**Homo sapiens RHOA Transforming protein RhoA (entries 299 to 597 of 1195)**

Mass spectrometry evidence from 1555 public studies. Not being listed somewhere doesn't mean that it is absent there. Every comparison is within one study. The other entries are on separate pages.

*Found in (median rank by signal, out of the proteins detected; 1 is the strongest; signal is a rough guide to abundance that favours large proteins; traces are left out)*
• AsPC-1 cells: rank 430 of 4000 (3 studies, 300 to 620)
• HPDE cells: rank 340 of 2500 (1 study)
• N/TERT keratinocytes: rank 460 of 4700 (1 study)
• thymus: rank 380 of 3100 (1 study)
• HEK293T cells: rank 490 of 5100 (46 studies, middle half 360 to 1100)
• air-liquid interface bronchial epithelial cultures (Homo sapiens with Rhinovirus C): rank 300 of 1900 (1 study)
• A549-ACE2 cells (Homo sapiens with Severe acute respiratory syndrome coronavirus 2): rank 520 of 5700 (3 studies, 300 to 2700)
• KM12 cells: rank 510 of 5500 (2 studies, 310 to 700)
• neutrophils: rank 370 of 2900 (3 studies, 190 to 580)
• TT cells: rank 620 of 8100 (1 study)
• OMM2.5 cells: rank 400 of 3400 (1 study)
• A549-ACE2 cells: rank 520 of 5700 (3 studies, 310 to 2500)
• AC16 cells: rank 560 of 6500 (2 studies, 210 to 900)
• SK-N-SH cells (Homo sapiens with Severe acute respiratory syndrome coronavirus 2): rank 470 of 4600 (1 study)
• cerebral cortex: rank 510 of 5500 (5 studies, 240 to 1200)
• pancreas: rank 470 of 4500 (5 studies, 400 to 3800)
• SD-1 cells: rank 520 of 5700 (1 study)
• A549 cells (Homo sapiens with Simian adenovirus Y25 with Severe acute respiratory syndrome coronavirus 2): rank 560 of 6400 (1 study)
• Ishikawa cells: rank 510 of 5400 (2 studies, 320 to 700)
• NCI-H1650 cells: rank 400 of 3300 (1 study)
• brown adipocytes: rank 380 of 3100 (1 study)
• SK-OV-3 cells: rank 460 of 4400 (4 studies, 220 to 1100)
• induced pluripotent stem cells: rank 570 of 6700 (17 studies, middle half 460 to 1200)
• colon mucosa: rank 430 of 3700 (4 studies, 370 to 520)
• bone marrow mesenchymal progenitor cells: rank 410 of 3500 (1 study)
• pericytes (Homo sapiens with Severe acute respiratory syndrome coronavirus 2): rank 570 of 6500 (1 study)
• prefrontal cortex: rank 500 of 5100 (2 studies, 490 to 510)
• prostate: rank 350 of 2500 (5 studies, 250 to 660)
• H9 embryonic stem cells: rank 480 of 4600 (1 study)
• motor cortex: rank 390 of 3000 (1 study)
• PL45 cells: rank 350 of 2500 (1 study)
• MEG-01 cells: rank 600 of 7300 (2 studies, 590 to 620)
• KBM-7 cells: rank 620 of 7500 (1 study)
• uterine fluid: rank 350 of 2400 (1 study)
• Caki-1 cells: rank 330 of 2200 (3 studies, 310 to 820)
• temporal cortex: rank 520 of 5300 (1 study)
• U937 cells: rank 530 of 5400 (6 studies, 280 to 3000)
• high-grade glioma: rank 420 of 3500 (2 studies, 230 to 620)
• pericytes (Homo sapiens with Human immunodeficiency virus 1 with Severe acute respiratory syndrome coronavirus 2): rank 580 of 6500 (1 study)
• ABC-1 cells: rank 420 of 3300 (1 study)
• Hs68 cells: rank 250 of 1200 (1 study)
• colon cancer cells: rank 570 of 6100 (1 study)
• WPMY-1 cells: rank 410 of 3100 (1 study)
• KM12L4a cells: rank 550 of 5600 (1 study)
• astrocytes: rank 510 of 4800 (2 studies, 270 to 750)
• SCC-25 cells: rank 420 of 3300 (1 study)
• tear fluid: rank 360 of 2400 (7 studies, 180 to 1200)
• CD8+ T cells: rank 340 of 2100 (3 studies, 83 to 350)
• IMR-32 cells: rank 420 of 3200 (1 study)
• SW1463 cells: rank 700 of 8600 (1 study)
• HEK293 Flp-In cells: rank 690 of 8400 (1 study)
• alveolar type 2 epithelial cells: rank 390 of 2600 (1 study)
• granulosa cells: rank 480 of 4000 (4 studies, 240 to 680)
• ovary: rank 460 of 3600 (2 studies, 320 to 590)
• paraganglioma: rank 450 of 3500 (1 study)
• Hs 766T cells: rank 370 of 2400 (2 studies, 350 to 390)
• AML blasts: rank 580 of 5800 (2 studies, 200 to 960)
• MRC-5 cells: rank 450 of 3500 (3 studies, 410 to 700)
• intracellular in epithelial cells (Pseudomonas aeruginosa with Homo sapiens): rank 500 of 4200 (1 study)
• intestinal organoid monolayers (Homo sapiens with microbial community): rank 610 of 6300 (1 study)
• colon: rank 510 of 4300 (8 studies, middle half 360 to 670)
• breast tumor: rank 470 of 3700 (8 studies, middle half 370 to 1100)
• PANC-1 and stellate cell co-culture: rank 360 of 2200 (1 study)
• A549 cells (Homo sapiens with Human adenovirus C serotype 5): rank 580 of 5600 (1 study)
• aortic valve: rank 480 of 3800 (1 study)
• OE33 cells: rank 580 of 5500 (1 study)
• double-positive cells: rank 600 of 5800 (1 study)
• visceral adipose tissue: rank 340 of 1900 (2 studies, 340 to 350)
• adrenal medulla: rank 390 of 2400 (1 study)
• SNU-475 cells: rank 250 of 1000 (1 study)
• dental pulp: rank 230 of 870 (1 study)
• anus: rank 400 of 2600 (1 study)
• breast milk: rank 170 of 460 (1 study)
• SW48 cells: rank 460 of 3400 (1 study)
• semen: rank 290 of 1300 (2 studies, 220 to 350)
• 3D bone model: rank 460 of 3300 (1 study)
• MKN45 cells: rank 400 of 2400 (1 study)
• epidermal keratinocytes: rank 440 of 2900 (3 studies, 210 to 620)
• nasal epithelium ALI culture: rank 530 of 4300 (1 study)
• HCT116 cells: rank 600 of 5400 (31 studies, middle half 360 to 790)
• adipose-derived stem cells: rank 450 of 3100 (1 study)
• LNCaP cells: rank 620 of 6000 (5 studies, 300 to 2900)
• 22Rv1 cells: rank 570 of 4900 (7 studies, 250 to 900)
• lung tumor: rank 560 of 4700 (5 studies, 430 to 2300)
• MEL202 R625G-DEG cells: rank 730 of 7900 (1 study)
• sural nerve: rank 250 of 920 (1 study)
• Ewing sarcoma xenograft tumors (Homo sapiens with Mus musculus): rank 620 of 5600 (1 study)
• brain: rank 560 of 4700 (5 studies, 110 to 1400)
• MKN cells: rank 390 of 2200 (1 study)
• C1R cells: rank 390 of 2200 (1 study)
• substantia nigra: rank 580 of 4800 (3 studies, 430 to 660)
• H1975 cells: rank 460 of 3000 (1 study)
• BT40 cells: rank 560 of 4600 (1 study)
• epidermis: rank 320 of 1400 (4 studies, 180 to 830)
• MDA-MB-468 cells: rank 620 of 5600 (5 studies, 330 to 3500)
• luminal progenitor cells: rank 640 of 5800 (1 study)
• cerebellum: rank 510 of 3700 (5 studies, 280 to 1000)
• oocytes: rank 360 of 1900 (1 study)
• T-ALL cells: rank 580 of 4800 (2 studies, 440 to 720)
• LS180 cells: rank 880 of 11000 (1 study)
• SCC61 cells: rank 480 of 3300 (1 study)
• PSN1 cells: rank 800 of 8900 (1 study)
• bronchoalveolar lavage fluid (Homo sapiens with Severe acute respiratory syndrome coronavirus 2): rank 230 of 720 (1 study)
• LS1034 cells: rank 750 of 7900 (1 study)
• pancreatic tumor stroma: rank 370 of 1900 (1 study)
• N/TERT-1 keratinocytes: rank 700 of 6900 (1 study)
• urinary bladder: rank 470 of 3100 (2 studies, 390 to 550)
• diffuse intrinsic pontine glioma cells: rank 430 of 2600 (1 study)
• 786-O cells: rank 340 of 1600 (3 studies, 260 to 550)
• ileum: rank 510 of 3500 (1 study)
• MIA PaCa-2 cells: rank 600 of 4900 (11 studies, middle half 430 to 1100)
• HepG2 cells: rank 700 of 6700 (17 studies, middle half 460 to 1000)
• UM-UC-3 cells: rank 550 of 4100 (2 studies, 430 to 680)
• iPSC-derived retinal pigment epithelium: rank 750 of 7600 (1 study)
• pancreatic stellate cells: rank 440 of 2600 (2 studies, 320 to 570)
• foreskin fibroblasts: rank 470 of 3000 (3 studies, 250 to 1600)
• B cells: rank 470 of 2900 (3 studies, 440 to 3100)
• astrocytes (Homo sapiens with Human immunodeficiency virus 1 with Severe acute respiratory syndrome coronavirus 2): rank 650 of 5600 (1 study)
• appendix: rank 390 of 2000 (1 study)
• mesenchymal stem cells: rank 600 of 4800 (4 studies, 240 to 1000)
• DLD-1 cells: rank 540 of 3800 (9 studies, middle half 390 to 750)
• bronchoalveolar lavage fluid: rank 370 of 1800 (5 studies, 350 to 620)
• placenta: rank 350 of 1600 (3 studies, 150 to 500)
• A375 cells: rank 660 of 5800 (15 studies, middle half 390 to 1100)
• coronary artery endothelial cells: rank 550 of 3900 (4 studies, 360 to 2100)
• hTERT-BJ-5ta fibroblasts: rank 420 of 2300 (1 study)
• BPH1 cells: rank 350 of 1600 (1 study)
• esophageal epithelium: rank 440 of 2500 (1 study)
• Huh1 cells: rank 670 of 5900 (2 studies, 230 to 1100)
• WI-38 cells: rank 440 of 2500 (1 study)
• K562 cells: rank 710 of 6500 (18 studies, middle half 390 to 1300)
• 2102Ep cells: rank 500 of 3200 (1 study)
• RD cells: rank 780 of 7700 (2 studies, 320 to 1200)
• lymph node: rank 400 of 2000 (1 study)
• hippocampus: rank 570 of 4100 (4 studies, 340 to 770)
• SK-BR-3 cells: rank 660 of 5600 (3 studies, 380 to 3700)
• lung airway cells: rank 340 of 1500 (1 study)
• lung: rank 480 of 2900 (10 studies, middle half 340 to 580)
• thyroid: rank 390 of 1900 (3 studies, 320 to 620)
• saliva: rank 260 of 830 (4 studies, 220 to 300)
• THP-1 macrophages (Homo sapiens with Vaccinia virus): rank 760 of 7200 (1 study)
• trophoblast stem cells: rank 650 of 5200 (2 studies, 380 to 920)
• T2 cells: rank 620 of 4700 (1 study)
• 92-1 cells: rank 490 of 2900 (1 study)
• U2OS cells: rank 620 of 4800 (18 studies, middle half 380 to 1200)
• RPE1 cells: rank 490 of 3000 (4 studies, 220 to 700)
• C3A cells: rank 530 of 3400 (1 study)
• cerebral organoids: rank 710 of 6100 (7 studies, 120 to 1200)
• lung microvascular endothelial cells: rank 620 of 4600 (1 study)
• Huh-7 Lunet cells: rank 470 of 2700 (1 study)
• cardiac fibroblasts: rank 510 of 3200 (2 studies, 370 to 660)
• trophectoderm-like cells: rank 850 of 8600 (1 study)
• HCC1937 cells: rank 580 of 4100 (1 study)
• honeycomb cyst airway: rank 540 of 3500 (1 study)
• HK-2 cells: rank 620 of 4600 (2 studies, 520 to 720)
• BeWo b30 cells: rank 580 of 4000 (1 study)
• astrocytes (Homo sapiens with Severe acute respiratory syndrome coronavirus 2): rank 690 of 5600 (1 study)
• nasal epithelium ALI culture (Homo sapiens with Severe acute respiratory syndrome coronavirus 2): rank 610 of 4300 (1 study)
• subcutaneous adipose tissue: rank 520 of 3100 (4 studies, 310 to 780)
• T47D cells: rank 570 of 3800 (5 studies, 140 to 2000)
• SK-MEL-28 cells: rank 780 of 7000 (2 studies, 600 to 950)
• neural progenitor cells: rank 800 of 7300 (3 studies, 660 to 1200)
• RKO cells: rank 650 of 4700 (8 studies, middle half 450 to 750)
• H460 cells: rank 650 of 4800 (2 studies, 490 to 820)
• muscle-tendon tissue: rank 520 of 3000 (1 study)
• KMS-34 cells: rank 650 of 4700 (1 study)
• neural stem cell spheroids: rank 500 of 2600 (1 study)
• Huh7 cells (Homo sapiens with Dengue virus): rank 410 of 1800 (1 study)
• LNCaP-abl cells: rank 420 of 1900 (1 study)
• MCF10A cells: rank 560 of 3400 (9 studies, middle half 290 to 800)
• podocytes: rank 500 of 2700 (2 studies, 360 to 630)
• 1321N1 cells: rank 1000 of 11000 (1 study)
• carotid artery: rank 450 of 2200 (1 study)
• mural thrombus: rank 400 of 1700 (1 study)
• iPSC-derived cardiac cells: rank 800 of 6800 (1 study)
• cartilage chondrocytes: rank 540 of 3100 (1 study)
• C-28/I2 cells: rank 600 of 3800 (1 study)
• cholangiocytes: rank 840 of 7500 (1 study)
• glioblastoma stem cells: rank 530 of 2900 (2 studies, 380 to 670)
• HCT-15 cells: rank 750 of 5900 (2 studies, 380 to 1100)
• wound fluid: rank 270 of 750 (1 study)
• melanoma tumor: rank 510 of 2700 (1 study)
• JHOC-5 cells: rank 810 of 6900 (2 studies, 180 to 1400)
• embryonic stem cells: rank 820 of 7100 (6 studies, 360 to 4600)
• MelJuSo cells: rank 700 of 5000 (2 studies, 390 to 1000)
• teratoma: rank 570 of 3400 (1 study)
• Caco-2 cells: rank 660 of 4500 (7 studies, 300 to 1500)
• retina: rank 630 of 4100 (2 studies, 230 to 1000)
• T-REx-293 cells: rank 830 of 7100 (2 studies, 670 to 990)
• olfactory bulb: rank 550 of 3000 (2 studies, 410 to 680)
• RERF-LC-KJ cells: rank 570 of 3300 (1 study)
• craniopharyngioma: rank 600 of 3600 (1 study)
• uterosacral ligament: rank 300 of 870 (1 study)
• NT2-D1 cells: rank 700 of 4800 (1 study)
• pericytes: rank 810 of 6500 (1 study)
• SET-2 cells: rank 780 of 5900 (1 study)
• tumor-associated macrophages: rank 690 of 4700 (2 studies, 150 to 1200)
• colorectal adenoma: rank 730 of 5200 (2 studies, 220 to 1200)
• A549 cells (Homo sapiens with Severe acute respiratory syndrome coronavirus 2): rank 650 of 4100 (4 studies, 240 to 2400)
• A549 cells (Homo sapiens with Influenza B virus): rank 740 of 5300 (1 study)
• lung adenocarcinoma cells: rank 760 of 5600 (3 studies, 300 to 1000)
• H1299 cells: rank 870 of 7300 (3 studies, 370 to 1800)
• LS174T cells: rank 700 of 4700 (2 studies, 320 to 1100)
• liver: rank 700 of 4700 (17 studies, middle half 510 to 1300)
• glioblastoma: rank 600 of 3400 (6 studies, 190 to 2200)
• SK-N-BE(2) cells (Homo sapiens with Human alphaherpesvirus 3): rank 760 of 5600 (1 study)
• primary hepatocytes: rank 720 of 4900 (3 studies, 530 to 980)
• iPSC-derived astrocytes: rank 850 of 6800 (4 studies, 290 to 3100)
• bronchial epithelial cells (Homo sapiens with Severe acute respiratory syndrome-related coronavirus): rank 760 of 5400 (1 study)
• mammary gland: rank 320 of 950 (1 study)
• pancreatic tumor epithelium: rank 580 of 3200 (1 study)
• internal thoracic artery endothelial cells: rank 560 of 3000 (1 study)
• lymph node perfusate: rank 400 of 1500 (1 study)
• enteroids: rank 820 of 6300 (1 study)
• EA.hy926 cells: rank 910 of 7900 (2 studies, 830 to 1000)
• abdominal aorta: rank 250 of 600 (1 study)
• OV231 cells: rank 880 of 7200 (1 study)
• pancreatic ductal adenocarcinoma cells: rank 400 of 1400 (1 study)
• HEK293T cells (Homo sapiens with Human immunodeficiency virus 1): rank 290 of 800 (1 study)
• IMR-90 cells: rank 900 of 7500 (1 study)
• SiHa cells (Homo sapiens with Human papillomavirus type 16): rank 660 of 3900 (1 study)
• THP-1 cells (Homo sapiens with Mycobacterium marinum): rank 580 of 3100 (1 study)
• colorectal cancer organoids: rank 570 of 3000 (3 studies, 300 to 730)
• keratinocytes: rank 670 of 4100 (6 studies, 130 to 1300)
• SaOS-2 cells: rank 880 of 7000 (1 study)
• patient-derived tumoroids: rank 860 of 6600 (1 study)
• neurons: rank 800 of 5800 (1 study)
• dermal microvascular endothelial cells: rank 870 of 6700 (2 studies, 860 to 870)
• nucleus pulposus: rank 310 of 830 (1 study)
• cartilage: rank 260 of 620 (1 study)
• sensorimotor cortex: rank 610 of 3200 (1 study)
• OV81.2 cells: rank 910 of 7200 (1 study)
• NUGC-4 cells: rank 520 of 2300 (1 study)
• middle temporal gyrus: rank 610 of 3200 (1 study)
• bronchial epithelial cells (Homo sapiens with Severe acute respiratory syndrome coronavirus 2): rank 790 of 5400 (1 study)
• fibroblasts (Homo sapiens with Murine respirovirus): rank 930 of 7300 (1 study)
• HAP1 cells: rank 910 of 7100 (11 studies, middle half 400 to 1300)
• NUGC cells: rank 520 of 2200 (1 study)
• Huh7 cells (Homo sapiens with Zika virus): rank 460 of 1800 (1 study)
• 293T cells: rank 800 of 5400 (2 studies, 410 to 1200)
• MCF-7 cells: rank 710 of 4200 (30 studies, middle half 540 to 1100)
• NALM-6 cells: rank 990 of 8100 (1 study)
• MDA-MB-436 cells: rank 450 of 1600 (1 study)
• kidney cortex: rank 760 of 4600 (2 studies, 700 to 820)
• left ventricle myocardium: rank 580 of 2700 (3 studies, 300 to 610)
• red blood cells: rank 300 of 740 (2 studies, 220 to 380)
• RC-K8 cells: rank 990 of 7800 (1 study)
• CA1 region of hippocampus: rank 820 of 5300 (1 study)
• cardiac organoids: rank 790 of 5000 (2 studies, 550 to 1000)
• U1 cells (Homo sapiens with Human immunodeficiency virus 1): rank 900 of 6400 (1 study)
• BT-474 cells: rank 880 of 6100 (3 studies, 390 to 2900)
• esophagus: rank 600 of 2800 (6 studies, 320 to 3300)
• alveoli: rank 420 of 1400 (1 study)
• gingival crevicular fluid: rank 340 of 880 (1 study)
• epithelium overlying fibroblastic foci: rank 570 of 2500 (1 study)
• GP2d cells: rank 900 of 6200 (1 study)
• cervix: rank 240 of 460 (1 study)
• fibroblasts: rank 870 of 5700 (6 studies, 170 to 2200)
• skeletal muscle myotubes: rank 670 of 3400 (2 studies, 360 to 990)
• premotor cortex: rank 700 of 3700 (1 study)
• outer annulus fibrosus: rank 450 of 1500 (1 study)
• HEK293T cells (Homo sapiens with Human immunodeficiency virus 2): rank 330 of 820 (1 study)
• peripheral blood mononuclear cells: rank 870 of 5500 (4 studies, 280 to 1300)
• right ventricle myocardium: rank 600 of 2600 (1 study)
• A549 cells (Homo sapiens with Influenza A virus): rank 980 of 7100 (4 studies, 390 to 1300)
• SUM159PT cells: rank 870 of 5500 (5 studies, 660 to 3600)
• right atrium: rank 850 of 5200 (2 studies, 380 to 1300)
• menstrual blood-derived mesenchymal stem cells: rank 420 of 1300 (1 study)
• HFE cells: rank 490 of 1700 (1 study)
• A375R cells: rank 910 of 5600 (1 study)
• fibroblastic foci: rank 630 of 2700 (1 study)
• cancer-associated fibroblasts: rank 990 of 6700 (2 studies, 180 to 1800)
• HaCaT cells: rank 690 of 3200 (8 studies, middle half 440 to 930)
• HFF cells infected with parasites (Toxoplasma gondii with Homo sapiens): rank 770 of 4000 (1 study)
• small airway: rank 630 of 2600 (1 study)
• tonsil: rank 580 of 2200 (1 study)
• kidney: rank 700 of 3200 (5 studies, 330 to 1200)
• Huh7 cells (Homo sapiens with Poliovirus): rank 530 of 1800 (1 study)
• HUVEC-CS cells: rank 960 of 5900 (1 study)
• induced neurons: rank 960 of 5900 (5 studies, 360 to 5300)
• epiretinal membrane: rank 420 of 1200 (1 study)
• thrombus: rank 530 of 1800 (2 studies, 310 to 740)
• tumor: rank 990 of 6200 (1 study)
• bone marrow mesenchymal stem cells: rank 790 of 4000 (3 studies, 460 to 3500)
• interventricular septum: rank 930 of 5400 (1 study)
• DAOY cells: rank 980 of 5900 (2 studies, 310 to 1600)
• SeAx cells: rank 750 of 3500 (1 study)
• pelvis: rank 940 of 5400 (1 study)
• myoblasts: rank 660 of 2700 (2 studies, 480 to 840)
• bone marrow stromal stem cells: rank 780 of 3700 (1 study)
• A1847 cells: rank 860 of 4400 (1 study)
• HSMM-C3 cells: rank 830 of 4100 (1 study)
• mitral valve: rank 560 of 1900 (2 studies, 340 to 780)
• infected red blood cells (Plasmodium falciparum with Homo sapiens): rank 560 of 1900 (1 study)
• head and neck squamous cell carcinoma tumor: rank 1300 of 9200 (1 study)
• UPMD2 cells: rank 740 of 3200 (1 study)
• imBMEP-A cells: rank 780 of 3500 (1 study)
• choroid plexus organoids: rank 1000 of 6300 (1 study)
• HepaRG cells: rank 620 of 2200 (2 studies, 440 to 800)